# Protein content of mouse splenic marginal zone B cells (1 to 377 of 4910)

Marginal zone B cells sit at the border of the splenic white pulp and respond quickly to blood-borne antigens, often without T cell help. Here they were sorted by flow cytometry (CD19+ CD93- CD21+ CD23- cells) from the spleens of irradiated mice reconstituted with wild-type bone marrow, then lysed whole and analysed by label-free mass spectrometry.

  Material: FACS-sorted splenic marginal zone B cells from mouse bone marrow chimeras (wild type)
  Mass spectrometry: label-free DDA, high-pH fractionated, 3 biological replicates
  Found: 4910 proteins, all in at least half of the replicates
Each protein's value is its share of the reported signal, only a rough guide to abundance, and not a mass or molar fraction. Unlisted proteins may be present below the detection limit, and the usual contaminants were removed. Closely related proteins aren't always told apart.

gene,protein,abundance (ppm),found_in
Hist2h2aa1/H2ac20,Histone H2A type 2-A,56000,3/3
H2bc7/H2bc12/H2bc1,Histone H2B type 1-F/J/L,52000,3/3
H1-2,Histone H1.2,50000,3/3
H3c2,Histone H3.2,42000,3/3
H4c1,Histone H4,37000,3/3
Cd37,Leukocyte antigen CD37,27000,3/3
Actb,"Actin, cytoplasmic 1",25000,3/3
H1-4,Histone H1.4,13000,3/3
H1-5,Histone H1.5,12000,3/3
H1-3,Histone H1.3,12000,3/3
Pfn1,Profilin-1,7700,3/3
Eef1a1,Elongation factor 1-alpha 1,7400,3/3
H1-1,Histone H1.1,6600,3/3
Rps27a/Uba52/Ubb/…,Ubiquitin-ribosomal protein eS31 fusion protein,6400,3/3
H2az2/H2az1,Histone H2A.V,5700,3/3
Hnrnpa2b1,Heterogeneous nuclear ribonucleoproteins A2/B1,5000,3/3
Cfl1,Cofilin-1,4900,3/3
Coro1a,Coronin-1A,4200,3/3
Macroh2a1,Core histone macro-H2A.1,4000,3/3
Hmgb1,High mobility group protein B1,4000,3/3
Ywhaz,14-3-3 protein zeta/delta,4000,3/3
Gapdh,Glyceraldehyde-3-phosphate dehydrogenase,3700,3/3
Hmgb2,High mobility group protein B2,3600,3/3
Hsp90aa1,Heat shock protein HSP 90-alpha,3500,3/3
Ran,GTP-binding nuclear protein Ran,3500,3/3
Lcp1,Plastin-2,3200,3/3
Sub1,Activated RNA polymerase II transcriptional coactivator p15,3100,3/3
Ncl,Nucleolin,3100,3/3
Npm1,Nucleophosmin,3100,3/3
Hnrnpk,Heterogeneous nuclear ribonucleoprotein K,3100,3/3
Ppia,Peptidyl-prolyl cis-trans isomerase A,3000,3/3
Arhgdib,Rho GDP-dissociation inhibitor 2,2900,3/3
Rac1/Rac3,Ras-related C3 botulinum toxin substrate 1,2900,3/3
Mdh1,"Malate dehydrogenase, cytoplasmic",2900,3/3
Anp32a,Acidic leucine-rich nuclear phosphoprotein 32 family member A,2800,3/3
Hnrnpa3,Heterogeneous nuclear ribonucleoprotein A3,2700,3/3
Rac2,Ras-related C3 botulinum toxin substrate 2,2600,3/3
Eno1,Alpha-enolase,2600,3/3
Nono,Non-POU domain-containing octamer-binding protein,2500,3/3
Hnrnpa0,Heterogeneous nuclear ribonucleoprotein A0,2500,3/3
Slc25a5,ADP/ATP translocase 2,2400,3/3
Hspa8,Heat shock cognate 71 kDa protein,2400,3/3
Atp5f1a,"ATP synthase F(1) complex subunit alpha, mitochondrial",2300,3/3
Sumo2,Small ubiquitin-related modifier 2,2200,3/3
Atp5f1b,"ATP synthase F(1) complex catalytic subunit beta, mitochondrial",2200,3/3
Tkt,Transketolase,2100,3/3
Ptma,Prothymosin alpha,2100,3/3
Arhgdia,Rho GDP-dissociation inhibitor 1,2100,3/3
Hnrnpu,Heterogeneous nuclear ribonucleoprotein U,2000,3/3
Capg,Macrophage-capping protein,2000,3/3
Lmnb1,Lamin-B1,2000,3/3
Taldo1,Transaldolase,1900,3/3
Set,Protein SET,1900,3/3
Prdx1,Peroxiredoxin-1,1900,3/3
Ldha,L-lactate dehydrogenase A chain,1800,3/3
Ezr,Ezrin,1800,3/3
Hspe1,"10 kDa heat shock protein, mitochondrial",1800,3/3
Msn,Moesin,1800,3/3
Nme1,Nucleoside diphosphate kinase A,1800,3/3
Pkm,Pyruvate kinase PKM,1700,3/3
Sod1,Superoxide dismutase [Cu-Zn],1700,3/3
Aldoa,Fructose-bisphosphate aldolase A,1600,3/3
Hnrnpd,Heterogeneous nuclear ribonucleoprotein D0,1500,3/3
Rpsa,Small ribosomal subunit protein uS2,1500,3/3
Rps20,Small ribosomal subunit protein uS10,1500,3/3
Hsp90ab1,Heat shock protein HSP 90-beta,1400,3/3
Tpm3,Tropomyosin alpha-3 chain,1400,3/3
Hspa5,Endoplasmic reticulum chaperone BiP,1400,3/3
Cotl1,Coactosin-like protein,1400,3/3
Mdh2,"Malate dehydrogenase, mitochondrial",1400,3/3
Cd74,H-2 class II histocompatibility antigen gamma chain,1400,3/3
Eef2,Elongation factor 2,1400,3/3
Hspd1,"60 kDa heat shock protein, mitochondrial",1400,3/3
Sfn,14-3-3 protein sigma,1300,3/3
Tuba1b,Tubulin alpha-1B chain,1300,3/3
Ddx39b,Spliceosome RNA helicase Ddx39b,1300,3/3
Hnrnpl,Heterogeneous nuclear ribonucleoprotein L,1300,3/3
Cap1,Adenylyl cyclase-associated protein 1,1300,3/3
Rplp2,Large ribosomal subunit protein P2,1300,3/3
Rps3,Small ribosomal subunit protein uS3,1300,3/3
Rhoa/Rhoc,Transforming protein RhoA,1300,3/3
Fbl,rRNA 2'-O-methyltransferase fibrillarin,1300,3/3
Pdia4,Protein disulfide-isomerase A4,1200,3/3
Hnrnpf,Heterogeneous nuclear ribonucleoprotein F,1200,3/3
Hba,Hemoglobin subunit alpha,1200,3/3
Serpinb1a,Leukocyte elastase inhibitor A,1200,3/3
Alyref,THO complex subunit 4,1200,3/3
Psme1,Proteasome activator complex subunit 1,1200,3/3
Cbx3,Chromobox protein homolog 3,1200,3/3
Hbb-b1,Hemoglobin subunit beta-1,1200,3/3
Rcc2,Protein RCC2,1200,3/3
Rpl7a,Large ribosomal subunit protein eL8,1100,3/3
Rpl22,Large ribosomal subunit protein eL22,1100,3/3
Crip1,Cysteine-rich protein 1,1100,3/3
Actr3,Actin-related protein 3,1100,3/3
Rps25,Small ribosomal subunit protein eS25,1100,3/3
Txn,Thioredoxin,1100,3/3
Park7,Parkinson disease protein 7 homolog,1100,3/3
Arpc5,Actin-related protein 2/3 complex subunit 5,1100,3/3
Sh3bgrl3,SH3 domain-binding glutamic acid-rich-like protein 3,1100,3/3
Rpp40,Ribonuclease P protein subunit p40,1100,3/3
Myl6,Myosin light polypeptide 6,1100,3/3
Rpl34,Large ribosomal subunit protein eL34,1100,3/3
Rps16,Small ribosomal subunit protein uS9,1100,3/3
Ahcy,Adenosylhomocysteinase,1100,3/3
Srsf2,Serine/arginine-rich splicing factor 2,1000,3/3
Rps4x,Small ribosomal subunit protein eS4,1000,3/3
Got2,"Aspartate aminotransferase, mitochondrial",1000,3/3
Srsf1,Serine/arginine-rich splicing factor 1,1000,3/3
Ddx5,Probable ATP-dependent RNA helicase DDX5,1000,3/3
Rab1a,Ras-related protein Rab-1A,1000,3/3
Rpl27,Large ribosomal subunit protein eL27,1000,3/3
Hnrnpab,Heterogeneous nuclear ribonucleoprotein A/B,1000,3/3
Rpl23,Large ribosomal subunit protein uL14,1000,3/3
Arpc1b,Actin-related protein 2/3 complex subunit 1B,1000,3/3
Rps6,Small ribosomal subunit protein eS6,1000,3/3
Hnrnpa1,Heterogeneous nuclear ribonucleoprotein A1,990,3/3
Arpc2,Actin-related protein 2/3 complex subunit 2,990,3/3
Rps2,Small ribosomal subunit protein uS5,990,3/3
Tmpo,"Lamina-associated polypeptide 2, isoforms alpha/zeta",980,3/3
Ptpn6,Tyrosine-protein phosphatase non-receptor type 6,980,3/3
Vdac2,Non-selective voltage-gated ion channel VDAC2,970,3/3
Rack1,Small ribosomal subunit protein RACK1,970,3/3
Akr1b1,Aldo-keto reductase family 1 member B1,970,3/3
Pgk1,Phosphoglycerate kinase 1,960,3/3
Rps3a,Small ribosomal subunit protein eS1,950,3/3
Srsf4,Serine/arginine-rich splicing factor 4,950,3/3
Tuba4a,Tubulin alpha-4A chain,950,3/3
Erh,Enhancer of rudimentary homolog,950,3/3
Sarnp,SAP domain-containing ribonucleoprotein,940,3/3
Rpl14,Large ribosomal subunit protein eL14,930,3/3
Gstp1/Gstp2,Glutathione S-transferase P 1,920,3/3
Srsf3,Serine/arginine-rich splicing factor 3,910,3/3
Mif,Macrophage migration inhibitory factor,910,3/3
Arpc3,Actin-related protein 2/3 complex subunit 3,900,3/3
Snu13,NHP2-like protein 1,890,3/3
Hnrnpm,Heterogeneous nuclear ribonucleoprotein M,890,3/3
Ms4a1,B-lymphocyte antigen CD20,890,3/3
Pdia3,Protein disulfide-isomerase A3,880,3/3
Rplp0,Large ribosomal subunit protein uL10,870,3/3
Rps28,Small ribosomal subunit protein eS28,870,3/3
Ptbp3,Polypyrimidine tract-binding protein 3,860,3/3
Pyhin1/Ifi214,Pyrin and HIN domain-containing protein 1,860,3/3
Snrpd3,Small nuclear ribonucleoprotein Sm D3,860,3/3
Rps13,Small ribosomal subunit protein uS15,860,3/3
Srsf7,Serine/arginine-rich splicing factor 7,860,3/3
Anxa6,Annexin A6,850,3/3
Rps14,Small ribosomal subunit protein uS11,840,3/3
Rpl12,Large ribosomal subunit protein uL11,840,3/3
Snrpd2,Small nuclear ribonucleoprotein Sm D2,830,3/3
Eef1d,Elongation factor 1-delta,820,3/3
Aldh2,"Aldehyde dehydrogenase, mitochondrial",820,3/3
Acadl,"Long-chain specific acyl-CoA dehydrogenase, mitochondrial",820,3/3
Anp32b,Acidic leucine-rich nuclear phosphoprotein 32 family member B,800,3/3
H2-Ab1,"H-2 class II histocompatibility antigen, A beta chain",800,3/3
Tubb4b,Tubulin beta-4B chain,800,3/3
Calr,Calreticulin,800,3/3
Rpl23a,Large ribosomal subunit protein uL23,800,3/3
Rab6a,Ras-related protein Rab-6A,790,3/3
Osbpl8,Oxysterol-binding protein-related protein 8,790,3/3
Arpc4,Actin-related protein 2/3 complex subunit 4,780,3/3
Sfpq,"Splicing factor, proline- and glutamine-rich",780,3/3
Sri,Sorcin,780,3/3
Arf1/Arf3,ADP-ribosylation factor 1,780,3/3
Rpl6,Large ribosomal subunit protein eL6,770,3/3
Lbr,Delta(14)-sterol reductase LBR,760,3/3
Myh9,Myosin-9,760,3/3
Rps27,Small ribosomal subunit protein eS27,760,3/3
U2af2,Splicing factor U2AF 65 kDa subunit,760,3/3
Capzb,F-actin-capping protein subunit beta,760,3/3
Rpl4,Large ribosomal subunit protein uL4,760,3/3
Slc25a3,Solute carrier family 25 member 3,760,3/3
Hsp90b1,Endoplasmin,760,3/3
Cox6c,Cytochrome c oxidase subunit 6C,750,3/3
Actr2,Actin-related protein 2,750,3/3
Nop56,Nucleolar protein 56,740,3/3
Rpl17,Large ribosomal subunit protein uL22,740,3/3
Gdi2,Rab GDP dissociation inhibitor beta,740,3/3
Rgs18,Regulator of G-protein signaling 18,740,3/3
Aco2,"Aconitate hydratase, mitochondrial",730,3/3
Rpl5,Large ribosomal subunit protein uL18,730,3/3
H2-Aa,"H-2 class II histocompatibility antigen, A-U alpha chain",730,3/3
Samhd1,Deoxynucleoside triphosphate triphosphohydrolase SAMHD1,720,3/3
Tubb5,Tubulin beta-5 chain,720,3/3
Tpi1,Triosephosphate isomerase,720,3/3
Tardbp,TAR DNA-binding protein 43,720,3/3
Eif4a1,Eukaryotic initiation factor 4A-I,720,3/3
Rpl13,Large ribosomal subunit protein eL13,710,3/3
Eif5a/Eif5a2,Eukaryotic translation initiation factor 5A-1,710,3/3
Ighm,Immunoglobulin heavy constant mu,710,3/3
Rpl8,Large ribosomal subunit protein uL2,700,3/3
Rpl11,Large ribosomal subunit protein uL5,700,3/3
Pml,Protein PML,700,3/3
Hnrnpc,Heterogeneous nuclear ribonucleoproteins C1/C2,700,3/3
Rbmxl1,"RNA binding motif protein, X-linked-like-1",700,3/3
Gnai2,Guanine nucleotide-binding protein G(i) subunit alpha-2,690,3/3
Acsf2,"Medium-chain acyl-CoA ligase ACSF2, mitochondrial",690,3/3
Uba1,Ubiquitin-like modifier-activating enzyme 1,680,3/3
Rps18,Small ribosomal subunit protein uS13,680,3/3
Hint1,Adenosine 5'-monophosphoramidase HINT1,680,3/3
Bin1,Myc box-dependent-interacting protein 1,680,3/3
Rps12,Small ribosomal subunit protein eS12,670,3/3
Uqcrc2,"Cytochrome b-c1 complex subunit 2, mitochondrial",670,3/3
Vcp,Transitional endoplasmic reticulum ATPase,670,3/3
Atp5pb,"ATP synthase peripheral stalk subunit b, mitochondrial",660,3/3
Ywhab,14-3-3 protein beta/alpha,660,3/3
Rps11,Small ribosomal subunit protein uS17,660,3/3
Rpl10a,Large ribosomal subunit protein uL1,660,3/3
Cs,"Citrate synthase, mitochondrial",660,3/3
Fus,RNA-binding protein FUS,660,3/3
Snrpb/Snrpn,Small nuclear ribonucleoprotein-associated protein B,650,3/3
Pcbp2,Poly(rC)-binding protein 2,650,3/3
Hnrnpul2,Heterogeneous nuclear ribonucleoprotein U-like protein 2,650,3/3
Sod2,"Superoxide dismutase [Mn], mitochondrial",650,3/3
Apex1,DNA repair nuclease/redox regulator APEX1,640,3/3
Ube2n,Ubiquitin-conjugating enzyme E2 N,640,3/3
Clic1,Chloride intracellular channel protein 1,630,3/3
Ube2i,SUMO-conjugating enzyme UBC9,620,3/3
Rpl15,Large ribosomal subunit protein eL15,620,3/3
Rpl21,Large ribosomal subunit protein eL21,620,3/3
Rpl7,Large ribosomal subunit protein uL30,620,3/3
H2bc26/H2bu2,Histone H2B type 3-B,620,3/3
Phb2,Prohibitin-2,610,3/3
H2-D1,"H-2 class I histocompatibility antigen, D-B alpha chain",610,3/3
Vars1,Valine--tRNA ligase,610,3/3
Copg1,Coatomer subunit gamma-1,610,3/3
Cct2,T-complex protein 1 subunit beta,600,3/3
Rps9,Small ribosomal subunit protein uS4,600,3/3
Psma5,Proteasome subunit alpha type-5,600,3/3
Cyrib,CYFIP-related Rac1 interactor B,600,3/3
Hcls1,Hematopoietic lineage cell-specific protein,600,3/3
Elavl1,ELAV-like protein 1,600,3/3
Pcbp1,Poly(rC)-binding protein 1,590,3/3
Psmb4,Proteasome subunit beta type-4,590,3/3
Nucks1,Nuclear ubiquitous casein and cyclin-dependent kinase substrate 1,580,3/3
Iqgap1,Ras GTPase-activating-like protein IQGAP1,580,3/3
Cycs,"Cytochrome c, somatic",580,3/3
Wdr1,WD repeat-containing protein 1,580,3/3
Snrpd1,Small nuclear ribonucleoprotein Sm D1,570,3/3
Hp1bp3,Heterochromatin protein 1-binding protein 3,570,3/3
Psma7,Proteasome subunit alpha type-7,570,3/3
Rpl13a,Large ribosomal subunit protein uL13,570,3/3
Atp5mf,"ATP synthase F(0) complex subunit f, mitochondrial",570,3/3
Psme2,Proteasome activator complex subunit 2,570,3/3
Cct8,T-complex protein 1 subunit theta,570,3/3
Rps7,Small ribosomal subunit protein eS7,570,3/3
Cdc42,Cell division control protein 42 homolog,560,3/3
Ppib,Peptidyl-prolyl cis-trans isomerase B,560,3/3
Atp5po,"ATP synthase peripheral stalk subunit OSCP, mitochondrial",560,3/3
Acat1,"Acetyl-CoA acetyltransferase, mitochondrial",550,3/3
Sepsecs,O-phosphoseryl-tRNA(Sec) selenium transferase,550,3/3
Nme2,Nucleoside diphosphate kinase B,550,3/3
Ndufa4,Cytochrome c oxidase subunit NDUFA4,540,3/3
Rps17,Small ribosomal subunit protein eS17,540,3/3
Prdx2,Peroxiredoxin-2,530,3/3
Phb1,Prohibitin 1,530,3/3
Rpl18,Large ribosomal subunit protein eL18,530,3/3
Hdgf,Hepatoma-derived growth factor,530,3/3
Eif4a3,Eukaryotic initiation factor 4A-III,530,3/3
Rpl35a,Large ribosomal subunit protein eL33,530,3/3
Serbp1,SERPINE1 mRNA-binding protein 1,520,3/3
Psma1,Proteasome subunit alpha type-1,520,3/3
Rhog,Rho-related GTP-binding protein RhoG,520,3/3
Ptges3,Prostaglandin E synthase 3,520,3/3
Rps5,Small ribosomal subunit protein uS7,520,3/3
Psmb9,Proteasome subunit beta type-9,510,3/3
Twf2,Twinfilin-2,510,3/3
Atp5me,"ATP synthase F(0) complex subunit e, mitochondrial",510,3/3
Gsn,Gelsolin,510,3/3
U2af1,Splicing factor U2AF 35 kDa subunit,510,3/3
Rpl30,Large ribosomal subunit protein eL30,510,3/3
Vim,Vimentin,510,3/3
Ssb,Lupus La protein homolog,510,3/3
Dhx15,ATP-dependent RNA helicase DHX15,510,3/3
Rps10,Small ribosomal subunit protein eS10,510,3/3
Pgd,"6-phosphogluconate dehydrogenase, decarboxylating",510,3/3
Rps26,Small ribosomal subunit protein eS26,510,3/3
Tapbp,Tapasin,510,3/3
Khsrp,Far upstream element-binding protein 2,500,3/3
Canx,Calnexin,500,3/3
Etfa,"Electron transfer flavoprotein subunit alpha, mitochondrial",500,3/3
Sf3a3,Splicing factor 3A subunit 3,500,3/3
Cox4i1,"Cytochrome c oxidase subunit 4 isoform 1, mitochondrial",500,3/3
Dcps,m7GpppX diphosphatase,500,3/3
Ywhae,14-3-3 protein epsilon,500,3/3
Rpl19,Large ribosomal subunit protein eL19,500,3/3
Lta4h,Leukotriene A-4 hydrolase,500,3/3
Rab11fip1,Rab11 family-interacting protein 1,500,2/3
Afg2a,ATPase family gene 2 protein homolog A,500,3/3
Vdac1,Non-selective voltage-gated ion channel VDAC1,490,3/3
Nop58,Nucleolar protein 58,490,3/3
Gpx1,Glutathione peroxidase 1,490,3/3
Slc25a4,ADP/ATP translocase 1,490,3/3
Bri3bp,BRI3-binding protein,490,3/3
Parp1,Poly [ADP-ribose] polymerase 1,480,3/3
Mtco2,Cytochrome c oxidase subunit 2,480,3/3
Cyb5r3,NADH-cytochrome b5 reductase 3,480,3/3
Myh14,Myosin-14,480,3/3
Tpt1,Translationally-controlled tumor protein,480,3/3
Rpl18a,Large ribosomal subunit protein eL20,480,3/3
Dkc1,H/ACA ribonucleoprotein complex subunit DKC1,480,3/3
Rab7a,Ras-related protein Rab-7a,480,3/3
Tufm,"Elongation factor Tu, mitochondrial",480,3/3
Rab11b/Rab11a,Ras-related protein Rab-11B,480,3/3
Atp5f1c,"ATP synthase F(1) complex subunit gamma, mitochondrial",480,3/3
Rpl28,Large ribosomal subunit protein eL28,480,3/3
Rps23,Small ribosomal subunit protein uS12,480,3/3
Rpl35,Large ribosomal subunit protein uL29,480,3/3
Lsp1,Lymphocyte-specific protein 1,480,3/3
Psma6,Proteasome subunit alpha type-6,480,3/3
Psma4,Proteasome subunit alpha type-4,480,3/3
Snrpa,U1 small nuclear ribonucleoprotein A,470,3/3
Pebp1,Phosphatidylethanolamine-binding protein 1,470,3/3
Rap1b,Ras-related protein Rap-1b,470,3/3
Rpl3,Large ribosomal subunit protein uL3,470,3/3
Rps15a,Small ribosomal subunit protein uS8,470,3/3
Phgdh,D-3-phosphoglycerate dehydrogenase,470,3/3
Atp5f1d,"ATP synthase F(1) complex subunit delta, mitochondrial",470,3/3
Rps19,Small ribosomal subunit protein eS19,470,3/3
Ewsr1,RNA-binding protein EWS,470,3/3
Glud1,"Glutamate dehydrogenase 1, mitochondrial",470,3/3
Cct3,T-complex protein 1 subunit gamma,460,3/3
Syk,Tyrosine-protein kinase SYK,460,3/3
Atic,Bifunctional purine biosynthesis protein ATIC,460,3/3
Rab5c,Ras-related protein Rab-5C,460,3/3
Atp5pd,"ATP synthase peripheral stalk subunit d, mitochondrial",460,3/3
Vasp,Vasodilator-stimulated phosphoprotein,460,3/3
Hadha,"Trifunctional enzyme subunit alpha, mitochondrial",450,3/3
Snrpe,Small nuclear ribonucleoprotein E,450,3/3
Prdx3,"Thioredoxin-dependent peroxide reductase, mitochondrial",450,3/3
Rpl26,Large ribosomal subunit protein uL24,450,3/3
Ube2v1,Ubiquitin-conjugating enzyme E2 variant 1,450,3/3
Gimap4,GTPase IMAP family member 4,450,3/3
Crocc,Rootletin,450,3/3
Ywhaq,14-3-3 protein theta,450,3/3
Cct7,T-complex protein 1 subunit eta,450,3/3
Tra2b,Transformer-2 protein homolog beta,450,3/3
Eef1g,Elongation factor 1-gamma,440,3/3
Znf207,BUB3-interacting and GLEBS motif-containing protein ZNF207,440,3/3
Fth1,Ferritin heavy chain,440,3/3
Prdx5,"Peroxiredoxin-5, mitochondrial",440,3/3
Vdac3,Non-selective voltage-gated ion channel VDAC3,440,3/3
Khdrbs1,"KH domain-containing, RNA-binding, signal transduction-associated protein 1",440,3/3
Rpl9,Large ribosomal subunit protein uL6,440,3/3
Rpn1,Dolichyl-diphosphooligosaccharide--protein glycosyltransferase subunit 1,430,3/3
Fau,Ubiquitin-like FUBI-ribosomal protein eS30 fusion protein,430,3/3
Hmga1,High mobility group protein HMG-I/HMG-Y,430,3/3
Snx2,Sorting nexin-2,430,3/3
Magoh/Magohb,Protein mago nashi homolog,430,3/3
Gatd3,"Glutamine amidotransferase-like class 1 domain-containing protein 3, mitochondrial",430,3/3
Cct5,T-complex protein 1 subunit epsilon,420,3/3
Cct6a,T-complex protein 1 subunit zeta,420,3/3
Pgam1,Phosphoglycerate mutase 1,420,3/3
Uqcr10,Cytochrome b-c1 complex subunit 9,410,3/3
Rpl31,Large ribosomal subunit protein eL31,410,3/3
Tln1,Talin-1,410,3/3
Myl12b/Myl9,Myosin regulatory light chain 12B,410,3/3
Cct4,T-complex protein 1 subunit delta,410,3/3
Rpl24,Large ribosomal subunit protein eL24,410,3/3
Tcp1,T-complex protein 1 subunit alpha,410,3/3
Prpf19,Pre-mRNA-processing factor 19,410,3/3
Fubp1,Far upstream element-binding protein 1,410,3/3
Ak2,"Adenylate kinase 2, mitochondrial",410,3/3
Psmb10,Proteasome subunit beta type-10,410,3/3
Hnrnph1,Heterogeneous nuclear ribonucleoprotein H,410,3/3
Grb2,Growth factor receptor-bound protein 2,410,3/3
Pa2g4,Proliferation-associated protein 2G4,410,3/3
Dhx9,ATP-dependent RNA helicase A,400,3/3
Sumo1,Small ubiquitin-related modifier 1,400,3/3
Fermt3,Fermitin family homolog 3,400,3/3
Ube2l3,Ubiquitin-conjugating enzyme E2 L3,400,3/3
Erp29,Endoplasmic reticulum resident protein 29,400,3/3
Esd,S-formylglutathione hydrolase,400,3/3
Swap70,Switch-associated protein 70,400,3/3
Ywhah,14-3-3 protein eta,400,3/3
Ptprc,Receptor-type tyrosine-protein phosphatase C,400,3/3
Rbm25,RNA-binding protein 25,400,3/3

Core and linker histones lead the list, as expected for small, quiescent lymphocytes with little cytoplasm. Among the most abundant non-histone proteins are leukocyte cytoskeletal regulators such as coronin-1A, plastin-2, Rac2 and Rho GDP-dissociation inhibitor 2, alongside actin and the B cell tetraspanin CD37.